Homo sapiens PGAM4 Probable phosphoglycerate mutase 4

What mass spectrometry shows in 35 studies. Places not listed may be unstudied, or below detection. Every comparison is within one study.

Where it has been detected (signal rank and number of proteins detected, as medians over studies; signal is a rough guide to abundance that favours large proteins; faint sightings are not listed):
- Caki-1 cells  no. 120 of 2200 (1 study)
- SEM cells  no. 440 of 8100 (1 study)
- aortic smooth muscle cells  no. 370 of 5300 (1 study)
- spleen  no. 330 of 3200 (1 study)
- SiHa cells  no. 350 of 1400 (1 study)
- C-33 A cells  no. 360 of 1400 (1 study)
- semen  no. 430 of 1800 (1 study)
- brain  no. 860 of 2500 (2 studies, 120 to 1600)
- pluripotent stem cells  no. 1300 of 5600 (1 study)
- intracellular in epithelial cells (Pseudomonas aeruginosa with Homo sapiens)  no. 1300 of 4200 (1 study)
- chorionic villi  no. 820 of 1500 (1 study)
- MO3.13 cells  no. 990 of 1800 (2 studies, 790 to 1200)
- PANC-1 cells  no. 1600 of 4400 (2 studies, 200 to 2900)
- ventricular zone  no. 1200 of 2600 (1 study)
- KCNR cells  no. 2300 of 8700 (1 study)
- MAST109 cells  no. 2400 of 8700 (1 study)
- thyroid  no. 1100 of 1900 (1 study)
- Mast97 cells  no. 2600 of 8700 (1 study)
- liver  no. 2500 of 5500 (2 studies, 2000 to 3000)
- white matter  no. 2200 of 4100 (2 studies, 650 to 3800)
- myotubes  no. 2700 of 4800 (1 study)
- Ishikawa cells  no. 3900 of 6800 (1 study)
- temporal cortex  no. 3600 of 5300 (1 study)
- MelJuSo cells  no. 4400 of 6700 (1 study)
- A549 cells (Homo sapiens with Influenza A virus)  no. 5300 of 8600 (1 study)

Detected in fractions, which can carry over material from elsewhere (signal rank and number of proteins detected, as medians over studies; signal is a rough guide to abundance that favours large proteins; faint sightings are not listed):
- HEK293 cells, soluble fraction  no. 830 of 4300 (1 study)
- K562 cells, lysosomal insoluble fraction  no. 800 of 3600 (1 study)

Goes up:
- human neocortex-derived neuroepithelial stem cell cultures | 120 days of differentiation vs undifferentiated stem cells | 2.8× (n=2)
- lysosomes isolated by Lyso-IP from human K562 CRISPRi cells (total lysosomal extract) | ATP6V1E1 knockdown vs non-targeting control | 2.2× (n=3)
- post-mortem middle temporal lobe grey matter from human donors | early-onset Alzheimer's disease vs age-matched cognitively unimpaired younger controls | 2.2× (n=11)
- formalin-fixed paraffin-embedded testis biopsies from men with azoospermia | hypospermatogenesis vs obstructive azoospermia with normal spermatogenesis | 1.5× (n=9)
- formalin-fixed paraffin-embedded testis biopsies from men with azoospermia | Sertoli cell only syndrome vs obstructive azoospermia with normal spermatogenesis | 2.3× (n=9)

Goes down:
- cultured human cells | STM METTL3 inhibitor vs DMSO | 1.3× (n=4)
- proliferative early-passage human IMR90 lung fibroblasts | Inflachromene (5 days) vs untreated | quantified only in untreated (n=3)
- human induced pluripotent stem cells 201B7 vs human dermal fibroblasts HDF1388 in culture | iPSC 201B7 vs parental dermal fibroblasts | quantified only in Fibroblasts (n=3)
- human iPSC-derived cardiomyocytes | day 60 vs day 5 of maturation, cTnC D65A mutant | quantified only in D65A day 5 (n=3)

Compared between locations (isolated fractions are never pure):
- microdissected layers of human developing neocortex | cortical plate vs ventricular zone | 2.2× lower (n=4, technical repeats)
- human HEK293T cells expressing cleavable epitope-tagged REEP5 | microsomes vs cell lysate | 1.4× lower (n=3)
- human HEK293T cells expressing cleavable epitope-tagged SEC61b | microsomes vs cell lysate | 1.5× lower (n=3)